**OLA1, Obg-like ATPase 1, Bos taurus [Q2HJ33]**

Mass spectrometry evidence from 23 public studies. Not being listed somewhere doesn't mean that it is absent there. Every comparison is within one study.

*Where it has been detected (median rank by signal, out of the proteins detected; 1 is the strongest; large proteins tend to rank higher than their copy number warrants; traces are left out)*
- submandibular gland [#330 of 3100 (1 study)]
- MDBK cells (Bos taurus with Caprine alphaherpesvirus 1) [#460 of 3100 (1 study)]
- MDBK cells [#470 of 3100 (1 study)]
- skeletal muscle [#290 of 940 (1 study)]
- myoblasts [#690 of 4800 (1 study)]
- 4-6 cell embryo [#450 of 1600 (1 study)]
- rumen epithelium [#610 of 3000 (1 study)]
- 8-12 cell embryo [#470 of 1600 (1 study)]
- longissimus thoracis muscle [#300 of 600 (1 study)]
- arcuate nucleus [#840 of 4300 (1 study)]
- anterior pituitary [#880 of 3800 (1 study)]
- kidney [#1000 of 5200 (1 study)]
- granulosa cells [#940 of 4100 (1 study)]
- embryo [#640 of 1700 (1 study)]
- endometrial epithelial cells [#660 of 1700 (1 study)]
- testis [#1200 of 4400 (1 study)]
- blastocyst [#860 of 2300 (1 study)]
- vitreous humor [#630 of 1200 (1 study)]
- sperm [#880 of 1700 (1 study)]
- peripheral blood lymphocytes [#1000 of 1900 (1 study)]
- milk somatic cells [#980 of 1500 (1 study)]
- soft palate epithelial cells (Bos taurus with Foot-and-mouth disease virus) [#1500 of 2400 (1 study)]
- cumulus cells [#1400 of 2100 (1 study)]

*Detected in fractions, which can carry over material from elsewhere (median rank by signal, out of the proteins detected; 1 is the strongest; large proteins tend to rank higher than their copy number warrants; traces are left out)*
- lens cortex, insoluble fraction [#230 of 800 (1 study)]

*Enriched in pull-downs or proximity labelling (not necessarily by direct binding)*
- anti-alpha4s pull-down vs OX8 control antibody pull-down, in immunoprecipitates from bovine testis: 6.2× (n=4)

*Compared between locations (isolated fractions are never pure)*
- outer cortex region 2 vs inner cortex, in insoluble fraction of lens cortex fiber cells from bovine lenses: 1.8× lower (n=4)